PLEOSDRAFT_1053176, Ribosomal_L18e/L15P domain-containing protein in Pleurotus ostreatus [A0A067P7Q0]

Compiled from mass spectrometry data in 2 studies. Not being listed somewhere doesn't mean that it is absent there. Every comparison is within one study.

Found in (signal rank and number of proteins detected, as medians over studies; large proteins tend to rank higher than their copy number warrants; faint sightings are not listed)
• cultured cells [#73 of 3500 (2 studies, 59 to 87)]

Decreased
• Pleurotus ostreatus mycelium grown in submerged culture | xylose only vs glucose only as carbon source | 1.8-fold (n=2)
• Pleurotus ostreatus mycelium grown in submerged culture | 30% glucose/70% xylose vs glucose only as carbon source | 1.9-fold (n=2)